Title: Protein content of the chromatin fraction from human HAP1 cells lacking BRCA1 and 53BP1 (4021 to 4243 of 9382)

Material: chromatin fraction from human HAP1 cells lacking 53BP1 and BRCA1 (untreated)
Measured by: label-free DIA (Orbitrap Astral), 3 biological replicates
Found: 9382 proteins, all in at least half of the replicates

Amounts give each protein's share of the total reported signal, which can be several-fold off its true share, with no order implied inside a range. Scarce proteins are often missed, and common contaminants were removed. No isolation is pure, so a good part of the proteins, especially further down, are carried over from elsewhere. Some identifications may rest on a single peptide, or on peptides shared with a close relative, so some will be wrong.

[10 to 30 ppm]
Alpha- and gamma-adaptin-binding protein p34 (AAGAB) [Q6PD74]: known location: cytoplasm and cytosol; Multidrug resistance-associated protein 1 (ABCC1) [P33527]: known location: cell membrane and basolateral cell membrane; Alpha/beta hydrolase domain-containing protein 17B (ABHD17B/ABHD17A) [Q5VST6]: known location: cell membrane and recycling endosome membrane; Arf-GAP with GTPase, ANK repeat and PH domain-containing protein 3 (AGAP3) [Q96P47]: known location: cytoplasm; Alpha-1,3/1,6-mannosyltransferase ALG2 (ALG2) [Q9H553]: known location: endoplasmic reticulum; Anaphase-promoting complex subunit 1 (ANAPC1) [Q9H1A4]; tRNA endonuclease ANKZF1 (ANKZF1) [Q9H8Y5]: known location: cytoplasm; AP-3 complex subunit sigma-2 (AP3S2/ARPIN) [P59780]: known location: Golgi and cytoplasmic vesicle membrane; Amyloid beta precursor like protein 2 (APLP2) [Q06481]: known location: cell membrane and nucleus; Rho GTPase-activating protein 35 (ARHGAP35) [Q9NRY4]: known location: cytoplasm and cytoskeleton; Rho GTPase-activating protein 5 (ARHGAP5) [Q13017]: known location: cytoplasm and cell membrane; Rho GTPase-activating protein 8 (ARHGAP8) [P85298]; E3 ubiquitin-protein ligase ARIH2 (ARIH2) [O95376]: known location: nucleus and cytoplasm.
ADP-ribosylation factor-like protein 8A (ARL8A) [Q96BM9]: known location: late endosome membrane and lysosome; Armadillo repeat-containing protein 8 (ARMC8) [Q8IUR7]: known location: nucleus and cytoplasm; Arf-GAP with SH3 domain, ANK repeat and PH domain-containing protein 3 (ASAP3) [Q8TDY4]: known location: cytoplasm; Tether containing UBX domain for GLUT4 (ASPSCR1) [Q9BZE9]: known location: endomembrane system and endoplasmic reticulum; Autophagy-related protein 13 (ATG13) [O75143]: known location: cytoplasm and cytosol; V-type proton ATPase 116 kDa subunit a 2 (ATP6V0A2) [Q9Y487]: known location: cell membrane and endosome membrane; BAG family molecular chaperone regulator 3 (BAG3) [O95817]: known location: nucleus and cytoplasm; BAR/IMD domain-containing adapter protein 2-like 1 (BAIAP2L1) [Q9UHR4]: known location: cytoplasm and cytoskeleton; BET1 homolog (BET1) [O15155]: known location: endoplasmic reticulum and Golgi; BLOC-1-related complex subunit 5 (BORCS5) [Q969J3]: known location: lysosome; UPF0696 protein C11orf68 (C11orf68) [Q9H3H3]; Uncharacterized protein C1orf122 (C1orf122) [Q6ZSJ8]; UPF0461 protein C5orf24 (C5orf24) [Q7Z6I8].
UPF0598 protein C8orf82 (C8orf82) [Q6P1X6]; Cell adhesion molecule 4 (CADM4) [Q8NFZ8]: known location: membrane; Coiled-coil domain-containing protein 137 (CCDC137) [Q6PK04]: known location: chromosome; Coiled-coil domain-containing protein 93 (CCDC93) [Q567U6]: known location: early endosome; CD70 antigen (CD70) [P32970]: known location: cell membrane; Cyclin-dependent kinase 2-associated protein 1 (CDK2AP1) [O14519]: known location: nucleus and chromosome; Centromere protein K (CENPK) [Q9BS16]: known location: nucleus and chromosome; Centrosomal protein of 55 kDa (CEP55) [Q53EZ4]: known location: cytoplasm and cytoskeleton; Centrosomal protein of 76 kDa (CEP76) [Q8TAP6]: known location: cytoplasm and cytoskeleton; Ceramide transfer protein (CERT1) [Q9Y5P4]: known location: cytoplasm and Golgi; Cilia- and flagella-associated protein 36 (CFAP36) [Q96G28]: known location: nucleus and cytoplasm; Small ribosomal subunit protein mS37 (CHCHD1) [Q96BP2]: known location: mitochondrion and nucleus; Chromodomain-helicase-DNA-binding protein 1-like (CHD1L) [Q86WJ1]: known location: nucleus and chromosome.
Cholinephosphotransferase 1 (CHPT1) [Q8WUD6]: known location: Golgi; Cip1-interacting zinc finger protein (CIZ1) [Q9ULV3]: known location: nucleus; Cyclin-dependent kinases regulatory subunit 2 (CKS2) [P33552]; CAP-Gly domain-containing linker protein 1 (CLIP1) [P30622]: known location: cytoplasm and cytoskeleton; COMM domain-containing protein 3 (COMMD3) [Q9UBI1]: known location: cytoplasm and nucleus; Cytochrome c oxidase subunit 6A1, mitochondrial (COX6A1) [P12074]: known location: mitochondrion; Cytochrome c oxidase subunit 7B, mitochondrial (COX7B) [P24311]: known location: mitochondrion; Protein disulfide isomerase CRELD2 (CRELD2) [Q6UXH1]: known location: endoplasmic reticulum; Quinone oxidoreductase-like protein 1 (CRYZL1) [O95825]: known location: early endosome; Cysteine and glycine-rich protein 2 (CSRP2) [Q16527]: known location: nucleus; Pre-mRNA-splicing factor CWC25 homolog (CWC25) [Q9NXE8]: known location: nucleus; Cytochrome b-245 light chain (CYBA) [P13498]: known location: cell membrane; D-2-hydroxyglutarate dehydrogenase, mitochondrial (D2HGDH) [Q8N465]: known location: mitochondrion.
m7GpppN-mRNA hydrolase (DCP2) [Q8IU60]: known location: cytoplasm and p-body; Probable ATP-dependent RNA helicase DDX60 (DDX60) [Q8IY21]: known location: cytoplasm; D-glutamate cyclase, mitochondrial (DGLUCY) [Q7Z3D6]: known location: mitochondrion; ATP-dependent RNA helicase DHX33 (DHX33) [Q9H6R0]: known location: nucleus and nucleolus; Protein diaphanous homolog 3 (DIAPH3) [Q9NSV4]: known location: cytoplasm and nucleus; DIS3-like exonuclease 2 (DIS3L2) [Q8IYB7]: known location: cytoplasm and p-body; Dedicator of cytokinesis protein 5 (DOCK5) [Q9H7D0]: known location: cytoplasm and cell membrane; Protein dpy-30 homolog (DPY30) [Q9C005]: known location: nucleus and Golgi; Transcription factor COE3 (EBF3) [Q9H4W6]: known location: nucleus; Protein ECT2 (ECT2) [Q9H8V3]: known location: nucleus and cytoplasm; Egl nine homolog 1 (EGLN1) [Q9GZT9]: known location: cytoplasm and nucleus; ER membrane protein complex subunit 9 (EMC9) [Q9Y3B6]: known location: endoplasmic reticulum; Ectonucleotide pyrophosphatase/phosphodiesterase family member 7 (ENPP7/ENPP4) [Q6UWV6]: known location: cell membrane.
Ergosterol biosynthetic protein 28 homolog (ERG28) [Q9UKR5]: known location: endoplasmic reticulum; ERO1-like protein beta (ERO1B/ERO1A) [Q86YB8]: known location: endoplasmic reticulum; Splicing factor ESS-2 homolog (ESS2) [Q96DF8]: known location: nucleus; Exocyst complex component 5 (EXOC5) [O00471]: known location: cytoplasm and midbody; Protein FAM83D (FAM83D) [Q9H4H8]: known location: cytoplasm and cytoskeleton; Protein FAM89A (FAM89A) [Q96GI7]; Filamin-A-interacting protein 1 (FILIP1) [Q7Z7B0]: known location: cytoplasm and cytoskeleton; FIGNL1-interacting regulator of recombination and mitosis (FIRRM) [Q9NSG2]: known location: chromosome and centromere; Vascular endothelial growth factor receptor 3 (FLT4) [P35916]: known location: cell membrane and cytoplasm; Forkhead box protein P1 (FOXP1) [Q9H334]: known location: nucleus; Protein FRA10AC1 (FRA10AC1) [Q70Z53]: known location: nucleus; Cyclin-G-associated kinase (GAK) [O14976]: known location: cytoplasm and perinuclear region; GATA zinc finger domain-containing protein 1 (GATAD1) [Q8WUU5]: known location: nucleus.
Glutamate--cysteine ligase regulatory subunit (GCLM) [P48507]; Gem-associated protein 8 (GEMIN8) [Q9NWZ8]: known location: nucleus and gem; DNA replication complex GINS protein PSF1 (GINS1) [Q14691]: known location: nucleus and chromosome; ARF GTPase-activating protein GIT1 (GIT1) [Q9Y2X7]: known location: cytoplasm and synapse; Beta-galactosidase-1-like protein 2 (GLB1L2) [Q8IW92]: known location: secreted; Glomulin (GLMN) [Q92990]; Mannose-1-phosphate guanylyltransferase catalytic subunit beta (GMPPB) [Q9Y5P6]: known location: cytoplasm; Golgin subfamily A member 3 (GOLGA3) [Q08378]: known location: cytoplasm and Golgi; Golgi SNAP receptor complex member 2 (GOSR2) [O14653]: known location: Golgi and endoplasmic reticulum; GPN-loop GTPase 1 (GPN1) [Q9HCN4]: known location: cytoplasm and nucleus; HAUS augmin-like complex subunit 6 (HAUS6) [Q7Z4H7]: known location: cytoplasm and cytoskeleton; HAUS augmin-like complex subunit 8 (HAUS8) [Q9BT25]: known location: cytoplasm and cytoskeleton; Protein HEXIM1 (HEXIM1) [O94992]: known location: nucleus and cytoplasm.
Heat shock 70 kDa protein 13 (HSPA13) [P48723]: known location: microsome and endoplasmic reticulum; Protein Jade-3 (JADE3) [Q92613]; Lysine-specific demethylase 5C (KDM5C/KDM5D) [P41229]: known location: nucleus; Histone-lysine N-methyltransferase 2A (KMT2A) [Q03164]: known location: nucleus; Outer kinetochore KNL1 complex subunit KNL1 (KNL1) [Q8NG31]: known location: nucleus and chromosome; Kynurenine--oxoglutarate transaminase 1 (KYAT1) [Q16773]: known location: cytoplasm and cytosol; Lethal(3)malignant brain tumor-like protein 3 (L3MBTL3) [Q96JM7]: known location: nucleus; LanC-like protein 2 (LANCL2) [Q9NS86]: known location: nucleus and cytoplasm; La-related protein 1B (LARP1B/LARP1) [Q659C4]; Protein LBH (LBH) [Q53QV2]: known location: nucleus and cytoplasm; LIM domain-containing protein 1 (LIMD1) [Q9UGP4]: known location: cytoplasm and nucleus; LIM and senescent cell antigen-like-containing domain protein 1 (LIMS1) [P48059]: known location: cell junction and focal adhesion; Lon protease homolog 2, peroxisomal (LONP2) [Q86WA8]: known location: peroxisome.
Prolow-density lipoprotein receptor-related protein 1 (LRP1) [Q07954]: known location: cell membrane and membrane; Leucine-rich repeat-containing protein 20 (LRRC20) [Q8TCA0]; LYR motif-containing protein 2 (LYRM2) [Q9NU23]: known location: mitochondrion; Mitotic spindle assembly checkpoint protein MAD1 (MAD1L1) [Q9Y6D9]: known location: nucleus and chromosome; MAP kinase-activated protein kinase 3 (MAPKAPK3) [Q16644]: known location: nucleus and cytoplasm; Microtubule-associated protein tau (MAPT) [P10636]: known location: cytoplasm and cytosol; MAU2 chromatid cohesion factor homolog (MAU2) [Q9Y6X3]: known location: nucleus and nucleoplasm; Acyl-coenzyme A thioesterase MBLAC2 (MBLAC2) [Q68D91]: known location: endoplasmic reticulum and cell membrane; Methylmalonyl-CoA epimerase, mitochondrial (MCEE) [Q96PE7]: known location: mitochondrion; Mediator of RNA polymerase II transcription subunit 16 (MED16) [Q9Y2X0]: known location: nucleus; Mediator of RNA polymerase II transcription subunit 17 (MED17) [Q9NVC6]: known location: nucleus; Maternal embryonic leucine zipper kinase (MELK) [Q14680]: known location: cell membrane; tRNA (guanine-N(7)-)-methyltransferase (METTL1) [Q9UBP6]: known location: nucleus.
Protein MON2 homolog (MON2) [Q7Z3U7]: known location: early endosome membrane; Large ribosomal subunit protein bL27m (MRPL27) [Q9P0M9]: known location: mitochondrion; Large ribosomal subunit protein mL44 (MRPL44) [Q9H9J2]: known location: mitochondrion; DNA mismatch repair protein Msh3 (MSH3) [P20585]; Serine/threonine-protein kinase mTOR (MTOR) [P42345]: known location: lysosome and endoplasmic reticulum; Methionine synthase (MTR) [Q99707]: known location: cytoplasm; E3 ubiquitin-protein ligase MYCBP2 (MYCBP2) [O75592]: known location: nucleus and cell projection; Arginine-hydroxylase NDUFAF5, mitochondrial (NDUFAF5) [Q5TEU4]: known location: mitochondrion; Serine/threonine-protein kinase Nek7 (NEK7/NEK6) [Q8TDX7]: known location: nucleus and cytoplasm; NF-kappa-B inhibitor-interacting Ras-like protein 2 (NKIRAS2) [Q9NYR9]: known location: cytoplasm; Neurogenic locus notch homolog protein 2 (NOTCH2) [Q04721]: known location: cell membrane and nucleus; NPC intracellular cholesterol transporter 1 (NPC1) [O15118]: known location: late endosome membrane and lysosome; Neuroplastin (NPTN) [Q9Y639]: known location: cell membrane and postsynaptic density.
Nuclear receptor 2C2-associated protein (NR2C2AP) [Q86WQ0]: known location: nucleus; Histone-lysine N-methyltransferase NSD3 (NSD3) [Q9BZ95]: known location: nucleus and chromosome; 5-cytosine rRNA methyltransferase NSUN4 (NSUN4) [Q96CB9]: known location: mitochondrion; 7-methylguanosine phosphate-specific 5'-nucleotidase (NT5C3B) [Q969T7]: known location: cytoplasm; Endonuclease III-like protein 1 (NTHL1) [P78549]: known location: nucleus and mitochondrion; Nucleotide triphosphate diphosphatase NUDT15 (NUDT15) [Q9NV35]; Oxysterol-binding protein-related protein 3 (OSBPL3) [Q9H4L5]: known location: endoplasmic reticulum and cytoplasm; 3-oxoacyl-[acyl-carrier-protein] synthase, mitochondrial (OXSM) [Q9NWU1]: known location: mitochondrion; Phosphofurin acidic cluster sorting protein 1 (PACS1) [Q6VY07]: known location: Golgi; Protein PALS1 (PALS1) [Q8N3R9]: known location: Golgi and cell membrane; Partitioning defective 3 homolog (PARD3) [Q8TEW0]: known location: cytoplasm and endomembrane system; Protein mono-ADP-ribosyltransferase PARP16 (PARP16) [Q8N5Y8]: known location: endoplasmic reticulum; Protocadherin alpha-11 (PCDHA11) [Q9Y5I1]: known location: cell membrane.
Pyruvate dehydrogenase phosphatase regulatory subunit, mitochondrial (PDPR) [Q8NCN5]: known location: mitochondrion; PHD finger protein 10 (PHF10) [Q8WUB8]: known location: nucleus; Phosphorylase b kinase gamma catalytic chain, liver/testis isoform (PHKG2) [P15735]; Phosphoinositide 3-kinase regulatory subunit 4 (PIK3R4) [Q99570]: known location: late endosome and cytoplasmic vesicle; PMS1 protein homolog 1 (PMS1) [P54277]: known location: nucleus; Calcium-independent phospholipase A2-gamma (PNPLA8) [Q9NP80]: known location: endoplasmic reticulum and mitochondrion; DNA-directed RNA polymerase III subunit RPC6 (POLR3F) [Q9H1D9]: known location: nucleus; DNA-directed RNA polymerase, mitochondrial (POLRMT) [O00411]: known location: mitochondrion; Nuclear envelope pore membrane protein POM 121C (POM121C/POM121) [A8CG34]: known location: nucleus and nuclear pore complex; Protein phosphatase 1A (PPM1A) [P35813]: known location: nucleus and cytoplasm; Serine/threonine-protein kinase D2 (PRKD2) [Q9BZL6]: known location: cytoplasm and cell membrane; Prostaglandin reductase 2 (PTGR2) [Q8N8N7]: known location: cytoplasm; Tyrosine-protein phosphatase non-receptor type 2 (PTPN2) [P17706]: known location: endoplasmic reticulum and nucleus.
Securin (PTTG1) [O95997]: known location: cytoplasm and nucleus; Apoptosis-associated speck-like protein containing a CARD (PYCARD) [Q9ULZ3]: known location: cytoplasm and inflammasome; Glutamyl-tRNA(Gln) amidotransferase subunit A, mitochondrial (QRSL1) [Q9H0R6]: known location: mitochondrion; Rab11 family-interacting protein 1 (RAB11FIP1) [Q6WKZ4]: known location: recycling endosome and cytoplasmic vesicle; Rab GTPase-binding effector protein 1 (RABEP1) [Q15276]: known location: cytoplasm and early endosome; E3 ubiquitin-protein ligase RAD18 (RAD18) [Q9NS91]: known location: nucleus and cytoplasm; RNA-binding protein 6 (RBM6) [P78332]: known location: nucleus; RNA-binding motif, single-stranded-interacting protein 1 (RBMS1) [P29558]: known location: nucleus; Receptor expression-enhancing protein 2 (REEP2) [Q9BRK0]: known location: membrane; Regulator of G-protein signaling 10 (RGS10) [O43665]: known location: cytoplasm and cytosol; Receptor-interacting serine/threonine-protein kinase 2 (RIPK2) [O43353]: known location: cytoplasm and cell membrane; E3 ubiquitin-protein ligase RNF167 (RNF167) [Q9H6Y7]: known location: lysosome and endosome membrane; E3 ubiquitin-protein ligase RNF220 (RNF220) [Q5VTB9]: known location: cytoplasm and nucleus.
E3 ubiquitin-protein ligase RNF5 (RNF5) [Q99942]: known location: cell membrane and mitochondrion; RWD domain-containing protein 4 (RWDD4) [Q6NW29]; Retinoic acid receptor RXR-alpha (RXRA/RXRB) [P19793]: known location: nucleus and cytoplasm; Protein S100-A10 (S100A10) [P60903]; Sterile alpha motif domain-containing protein 1 (SAMD1) [Q6SPF0]: known location: nucleus and chromosome; Syndecan-1 (SDC1) [P18827]: known location: membrane and secreted; Serine dehydratase-like (SDSL) [Q96GA7]; Histone-lysine N-methyltransferase SETDB1 (SETDB1) [Q15047]: known location: nucleus and cytoplasm; Splicing factor, suppressor of white-apricot homolog (SFSWAP) [Q12872]: known location: nucleus; Shugoshin 1 (SGO1) [Q5FBB7]: known location: nucleus and chromosome; Endophilin-A3 (SH3GL3) [Q99963]: known location: cytoplasm and early endosome membrane; Leucine-rich repeat protein SHOC-2 (SHOC2) [Q9UQ13]: known location: cytoplasm and nucleus; Sialate O-acetylesterase (SIAE) [Q9HAT2]: known location: lysosome and cytoplasm.
Solute carrier family 12 member 2 (SLC12A2) [P55011]: known location: basolateral cell membrane; Mitochondrial dicarboxylate carrier (SLC25A10) [Q9UBX3]: known location: mitochondrion; Stromal membrane-associated protein 2 (SMAP2) [Q8WU79]: known location: cytoplasm; SWI/SNF-related matrix-associated actin-dependent regulator of chromatin subfamily A containing DEAD/H box 1 (SMARCAD1) [Q9H4L7]: known location: nucleus and chromosome; Kunitz-type protease inhibitor 1 (SPINT1) [O43278]: known location: secreted and cytoplasm; Serum response factor-binding protein 1 (SRFBP1) [Q8NEF9]: known location: cytoplasm and perinuclear region; Protein SSXT (SS18) [Q15532]: known location: nucleus; Double-stranded RNA-binding protein Staufen homolog 2 (STAU2) [Q9NUL3]: known location: cytoplasm and nucleus; Syntaxin-18 (STX18) [Q9P2W9]: known location: endoplasmic reticulum and Golgi; Sulfite oxidase, mitochondrial (SUOX) [P51687]: known location: mitochondrion; Transforming acidic coiled-coil-containing protein 1 (TACC1) [O75410]: known location: cytoplasm and nucleus; TATA-binding protein-associated factor 2N (TAF15) [Q92804]: known location: nucleus and cytoplasm; Transcription initiation factor TFIID subunit 2 (TAF2) [Q6P1X5]: known location: nucleus.
Serine/threonine-protein kinase TAO1 (TAOK1) [Q7L7X3]: known location: cytoplasm; Tudor and KH domain-containing protein (TDRKH) [Q9Y2W6]: known location: cytoplasm and mitochondrion; Alpha-globin transcription factor CP2 (TFCP2/UBP1) [Q12800]: known location: nucleus; Tuftelin-interacting protein 11 (TFIP11) [Q9UBB9]: known location: cytoplasm and nucleus; THO complex subunit 5 (THOC5) [Q13769]: known location: nucleus and cytoplasm; Transmembrane protein 209 (TMEM209) [Q96SK2]: known location: membrane and nucleus; TATA element modulatory factor (TMF1) [P82094]: known location: cytoplasm and nucleus; Thiol S-methyltransferase TMT1A (TMT1A) [Q9H8H3]: known location: lipid droplet and endoplasmic reticulum; Tumor necrosis factor alpha-induced protein 3 (TNFAIP3) [P21580]: known location: cytoplasm and nucleus; DNA topoisomerase 3-alpha (TOP3A) [Q13472]: known location: mitochondrion; Apoptosis-stimulating of p53 protein 2 (TP53BP2/PPP1R13B) [Q13625]: known location: cytoplasm and perinuclear region; TraB domain-containing protein (TRABD) [Q9H4I3]; TRAF-type zinc finger domain-containing protein 1 (TRAFD1) [O14545].
Gamma-tubulin complex component 4 (TUBGCP4) [Q9UGJ1]: known location: cytoplasm and cytoskeleton; Thioredoxin domain-containing protein 15 (TXNDC15) [Q96J42]: known location: cell projection and cilium membrane; Ubiquitin-associated protein 1 (UBAP1) [Q9NZ09]: known location: cytoplasm and cytosol; Ubiquitin-conjugating enzyme E2 D1 (UBE2D1) [P51668]: known location: cytoplasm; Ubiquitin carboxyl-terminal hydrolase 15 (USP15) [Q9Y4E8]: known location: cytoplasm and nucleus; Vacuolar protein sorting-associated protein 53 homolog (VPS53) [Q5VIR6]: known location: Golgi and endosome membrane; WD repeat-containing protein 48 (WDR48) [Q8TAF3]: known location: nucleus and cytoplasm; WD repeat-containing protein 74 (WDR74) [Q6RFH5]: known location: nucleus and nucleolus; DNA repair protein XRCC3 (XRCC3) [O43542]: known location: nucleus and cytoplasm; Protein YIF1B (YIF1B) [Q5BJH7]: known location: endoplasmic reticulum and Golgi; 3'-5' RNA helicase YTHDC2 (YTHDC2) [Q9H6S0]: known location: cytoplasm and perinuclear region; Palmitoyltransferase ZDHHC13 (ZDHHC13) [Q8IUH4]: known location: Golgi and cytoplasmic vesicle membrane; Zinc finger protein 384 (ZNF384) [Q8TF68]: known location: nucleus.
Zinc finger protein 512 (ZNF512) [Q96ME7]: known location: nucleus; Zinc finger protein 593 (ZNF593) [O00488]: known location: nucleus and nucleolus.